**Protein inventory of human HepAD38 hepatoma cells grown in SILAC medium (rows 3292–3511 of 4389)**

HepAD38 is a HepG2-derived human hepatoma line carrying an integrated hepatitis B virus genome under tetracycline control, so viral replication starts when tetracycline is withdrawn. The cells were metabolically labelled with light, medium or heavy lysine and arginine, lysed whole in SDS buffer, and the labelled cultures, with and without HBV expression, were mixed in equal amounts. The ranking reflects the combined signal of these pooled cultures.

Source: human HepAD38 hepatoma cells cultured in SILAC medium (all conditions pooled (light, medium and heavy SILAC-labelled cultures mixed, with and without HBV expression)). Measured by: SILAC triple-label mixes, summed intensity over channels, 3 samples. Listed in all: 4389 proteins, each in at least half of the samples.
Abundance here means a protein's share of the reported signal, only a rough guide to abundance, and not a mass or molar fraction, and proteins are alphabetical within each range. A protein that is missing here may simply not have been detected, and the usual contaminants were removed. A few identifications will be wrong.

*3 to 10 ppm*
• AAMDC (Mth938 domain-containing protein)
• ABHD11 (sn-1-specific diacylglycerol lipase ABHD11)
• ABRAXAS2 (BRISC complex subunit Abraxas 2)
• ACAD11 (Acyl-CoA dehydrogenase family member 11)
• ADNP (Activity-dependent neuroprotector homeobox protein)
• ALKBH5 (RNA demethylase ALKBH5)
• ANAPC1 (Anaphase-promoting complex subunit 1)
• ANAPC4 (Anaphase-promoting complex subunit 4)
• ARIH1 (E3 ubiquitin-protein ligase ARIH1)
• ARIH2 (E3 ubiquitin-protein ligase ARIH2)
• ARL8A (ADP-ribosylation factor-like protein 8A)
• ASCC2 (Activating signal cointegrator 1 complex subunit 2)
• ATG16L1 (Autophagy-related protein 16-1)
• ATRIP (ATR-interacting protein)
• BACC1 (BPTF-associated chromatin complex component 1)
• BARGIN/SH3BP1 (Bargin)
• BET1 (BET1 homolog)
• BOK (Bcl-2-related ovarian killer protein)
• BRCC3 (Lys-63-specific deubiquitinase BRCC36)
• BRD3 (Bromodomain-containing protein 3)
• BUD23 (18S rRNA (guanine-N(7))-methyltransferase)
• CCDC90B (Coiled-coil domain-containing protein 90B, mitochondrial)
• CDK7 (Cyclin-dependent kinase 7)
• CERT1 (Ceramide transfer protein)
• CHD1L (Chromodomain-helicase-DNA-binding protein 1-like)
• CHMP4A (Charged multivesicular body protein 4a)
• CIAO2A (Cytosolic iron-sulfur assembly component 2A)
• CKS1B (Cyclin-dependent kinases regulatory subunit 1)
• CLIP1 (CAP-Gly domain-containing linker protein 1)
• CNOT10 (CCR4-NOT transcription complex subunit 10)
• COMMD2 (COMM domain-containing protein 2)
• COPS7A (COP9 signalosome complex subunit 7a)
• CROT (Peroxisomal carnitine O-octanoyltransferase)
• CST3 (Cystatin-C)
• CWF19L1 (CWF19-like protein 1)
• CYP24A1 (1,25-dihydroxyvitamin D(3) 24-hydroxylase, mitochondrial)
• DCAF7 (DDB1- and CUL4-associated factor 7)
• DCTN5 (Dynactin subunit 5)
• DENND10/DENND10P1 (DENN domain-containing protein 10)
• DERL1 (Derlin-1)
• DHPS (Deoxyhypusine synthase)
• DHX8 (ATP-dependent RNA helicase DHX8)
• DMAP1 (DNA methyltransferase 1-associated protein 1)
• DNAJC19 (Mitochondrial import inner membrane translocase subunit TIM14)
• DNAJC25 (DnaJ homolog subfamily C member 25)
• DPH2 (2-(3-amino-3-carboxypropyl)histidine synthase subunit 2)
• DR1 (Protein Dr1)
• ECE1 (Endothelin-converting enzyme 1)
• ENTPD2 (Ectonucleoside triphosphate diphosphohydrolase 2)
• EPB41L5 (Band 4.1-like protein 5)
• EPHB4 (Ephrin type-B receptor 4)
• ERCC3 (General transcription and DNA repair factor IIH helicase/translocase subunit XPB)
• FAF1 (FAS-associated factor 1)
• FAM20B (Glycosaminoglycan xylosylkinase)
• FAM8A1 (Protein FAM8A1)
• FBXO7 (F-box only protein 7)
• FKBP15 (FK506-binding protein 15)
• GDPD1 (Lysophospholipase D GDPD1)
• GID8 (Glucose-induced degradation protein 8 homolog)
• GLMN (Glomulin)
• GLT8D1 (Glycosyltransferase 8 domain-containing protein 1)
• GNE (Bifunctional UDP-N-acetylglucosamine 2-epimerase/N-acetylmannosamine kinase)
• GPATCH8 (G patch domain-containing protein 8)
• GSTZ1 (Maleylacetoacetate isomerase)
• GTF2B (Transcription initiation factor IIB)
• GTF2E2 (Transcription initiation factor IIE subunit beta)
• HACL1 (2-hydroxyacyl-CoA lyase 1)
• HDHD2 (Haloacid dehalogenase-like hydrolase domain-containing protein 2)
• HEATR3 (HEAT repeat-containing protein 3)
• HEATR6 (HEAT repeat-containing protein 6)
• HIF1AN (Hypoxia-inducible factor 1-alpha inhibitor)
• IAH1 (Isoamyl acetate-hydrolyzing esterase 1 homolog)
• IGF1R (Insulin-like growth factor 1 receptor)
• IRF3 (Interferon regulatory factor 3)
• IRGQ (Immunity-related GTPase family Q protein)
• ISCU (Iron-sulfur cluster assembly enzyme ISCU)
• ISY1 (Pre-mRNA-splicing factor ISY1 homolog)
• ITSN2 (Intersectin-2)
• KIAA1217 (Sickle tail protein homolog)
• KIF1B (Kinesin-like protein KIF1B)
• LAMB2 (Laminin subunit beta-2)
• LARP4B (La-related protein 4B)
• LDHB (L-lactate dehydrogenase B chain)
• LDLR (Low-density lipoprotein receptor)
• LEO1 (RNA polymerase-associated protein LEO1)
• LGALS2 (Galectin-2)
• LGALS8 (Galectin-8)
• LHPP (Phospholysine phosphohistidine inorganic pyrophosphate phosphatase)
• LNPEP (Leucyl-cystinyl aminopeptidase)
• LRRC41 (Leucine-rich repeat-containing protein 41)
• LRSAM1 (E3 ubiquitin-protein ligase LRSAM1)
• LTN1 (E3 ubiquitin-protein ligase listerin)
• LZIC (Protein LZIC)
• MAGOHB (Protein mago nashi homolog 2)
• MAN1B1 (Endoplasmic reticulum mannosyl-oligosaccharide 1,2-alpha-mannosidase)
• MAPK9/MAPK10 (Mitogen-activated protein kinase 9)
• MDC1 (Mediator of DNA damage checkpoint protein 1)
• MECP2 (Methyl-CpG-binding protein 2)
• MECR (Enoyl-[acyl-carrier-protein] reductase, mitochondrial)
• MED23 (Mediator of RNA polymerase II transcription subunit 23)
• MED24 (Mediator of RNA polymerase II transcription subunit 24)
• METTL15 (12S rRNA N(4)-cytidine methyltransferase METTL15)
• MICU2 (Calcium uptake protein 2, mitochondrial)
• MKI67 (Proliferation marker protein Ki-67)
• MLX (Max-like protein X)
• MLYCD (Malonyl-CoA decarboxylase, mitochondrial)
• MORC2 (ATPase MORC2)
• MRM1 (rRNA methyltransferase 1, mitochondrial)
• MRPL21 (Large ribosomal subunit protein bL21m)
• MRPS11 (Small ribosomal subunit protein uS11m)
• MRPS33 (Small ribosomal subunit protein mS33)
• MTG1 (Mitochondrial ribosome-associated GTPase 1)
• MTR (Methionine synthase)
• MYEF2 (Myelin expression factor 2)
• NAA20 (N-alpha-acetyltransferase 20)
• NBAS (NBAS subunit of NRZ tethering complex)
• NEDD4 (E3 ubiquitin-protein ligase NEDD4)
• NELFA (Negative elongation factor A)
• NENF (Neudesin)
• NGEF (Ephexin-1)
• NIPBL (Nipped-B-like protein)
• NIPSNAP3A (Protein NipSnap homolog 3A)
• NMD3 (60S ribosomal export protein NMD3)
• NOA1 (Nitric oxide-associated protein 1)
• NOSIP (Nitric oxide synthase-interacting protein)
• NT5C3A (Cytosolic 5'-nucleotidase 3A)
• NUP50 (Nuclear pore complex protein Nup50)
• OTUD4 (OTU domain-containing protein 4)
• PATL1 (Protein PAT1 homolog 1)
• PCIF1 (mRNA (2'-O-methyladenosine-N(6)-)-methyltransferase)
• PDCL3 (Phosducin-like protein 3)
• PDSS2 (All trans-polyprenyl-diphosphate synthase PDSS2)
• PEX11B (Peroxisomal membrane protein 11B)
• PEX19 (Peroxisomal biogenesis factor 19)
• PHKA2 (Phosphorylase b kinase regulatory subunit alpha, liver isoform)
• PIH1D1 (PIH1 domain-containing protein 1)
• PLA2G15 (Lysosomal phospholipase A and acyltransferase)
• PLD3 (5'-3' exonuclease PLD3)
• POFUT2 (GDP-fucose protein O-fucosyltransferase 2)
• POGZ (Pogo transposable element with ZNF domain)
• POLG2 (DNA polymerase subunit gamma-2)
• PPP2R5E (Serine/threonine-protein phosphatase 2A 56 kDa regulatory subunit epsilon isoform)
• PRC1 (Protein regulator of cytokinesis 1)
• PRPS2 (Ribose-phosphate pyrophosphokinase 2)
• PTGR3 (Prostaglandin reductase 3)
• PTK2 (Focal adhesion kinase 1)
• PTRH1 (Peptidyl-tRNA hydrolase)
• PXN (Paxillin)
• PYCARD (Apoptosis-associated speck-like protein containing a CARD)
• QRICH1 (Transcriptional regulator QRICH1)
• RAB8B (Ras-related protein Rab-8B)
• RB1 (Retinoblastoma-associated protein)
• RBCK1 (RanBP-type and C3HC4-type zinc finger-containing protein 1)
• RBM12B (RNA-binding protein 12B)
• RBM5 (RNA-binding protein 5)
• RELN (Reelin)
• RFK (Riboflavin kinase)
• RIC8A (Chaperone Ric-8A)
• RIOX2 (Ribosomal oxygenase 2)
• RIPK1 (Receptor-interacting serine/threonine-protein kinase 1)
• RNGTT (mRNA-capping enzyme)
• RSAD1 (Radical S-adenosyl methionine domain-containing protein 1, mitochondrial)
• RSF1 (Remodeling and spacing factor 1)
• SCO2 (Protein SCO2 homolog, mitochondrial)
• SDAD1 (Protein SDA1 homolog)
• SERPINE2 (Glia-derived nexin)
• SERPINF1 (Pigment epithelium-derived factor)
• SFT2D3 (Vesicle transport protein SFT2C)
• SHFL (Shiftless antiviral inhibitor of ribosomal frameshifting protein)
• SIAE (Sialate O-acetylesterase)
• SLC12A4 (Solute carrier family 12 member 4)
• SLC27A4 (Long-chain fatty acid transport protein 4)
• SLC7A1 (High affinity cationic amino acid transporter 1)
• SMARCAD1 (SWI/SNF-related matrix-associated actin-dependent regulator of chromatin subfamily A containing DEAD/H box 1)
• SORBS1 (Sorbin and SH3 domain-containing protein 1)
• SOWAHC (Ankyrin repeat domain-containing protein SOWAHC)
• SPECC1L (Cytospin-A)
• SQSTM1 (Sequestosome-1)
• SREK1 (Splicing regulatory glutamine/lysine-rich protein 1)
• SRXN1 (Sulfiredoxin-1)
• STAMBP (STAM-binding protein)
• STX8 (Syntaxin-8)
• SULT1A2 (Sulfotransferase 1A2)
• SURF1 (Surfeit locus protein 1)
• SWAP70 (Switch-associated protein 70)
• TAMM41 (Phosphatidate cytidylyltransferase, mitochondrial)
• TBC1D22A (TBC1 domain family member 22A)
• TBC1D9B (TBC1 domain family member 9B)
• TEX264 (Testis-expressed protein 264)
• THOC3 (THO complex subunit 3)
• THOC7 (THO complex subunit 7)
• TIMM10 (Mitochondrial import inner membrane translocase subunit Tim10)
• TIMM17B (Mitochondrial import inner membrane translocase subunit Tim17-B)
• TIMM22 (Mitochondrial import inner membrane translocase subunit Tim22)
• TMEM38B (Trimeric intracellular cation channel type B)
• TMT1B (Thiol S-methyltransferase TMT1B)
• TMTC3 (Protein O-mannosyl-transferase TMTC3)
• TMX4 (Thioredoxin-related transmembrane protein 4)
• TPX2 (Targeting protein for Xklp2)
• TRMT5 (tRNA (guanine(37)-N(1))-methyltransferase)
• TSPAN14 (Tetraspanin-14)
• TTC1 (Tetratricopeptide repeat protein 1)
• TXNL4A (Thioredoxin-like protein 4A)
• TYMS (Thymidylate synthase)
• UBE3C (Ubiquitin-protein ligase E3C)
• UFC1 (Ubiquitin-fold modifier-conjugating enzyme 1)
• UGT2B7 (UDP-glucuronosyltransferase 2B7)
• URB2 (Unhealthy ribosome biogenesis protein 2 homolog)
• USP36 (Ubiquitin carboxyl-terminal hydrolase 36)
• USP47 (Ubiquitin carboxyl-terminal hydrolase 47)
• VKORC1 (Vitamin K epoxide reductase complex subunit 1)
• VPS25 (Vacuolar protein-sorting-associated protein 25)
• VPS33B (Vacuolar protein sorting-associated protein 33B)
• VPS4B (Vacuolar protein sorting-associated protein 4B)
• VPS51 (Vacuolar protein sorting-associated protein 51 homolog)
• WASHC2C/WASHC2A (WASH complex subunit 2C)
• WASHC3 (WASH complex subunit 3)
• WDR26 (WD repeat-containing protein 26)
• WIPI1 (WD repeat domain phosphoinositide-interacting protein 1)
• ZC3H13 (Zinc finger CCCH domain-containing protein 13)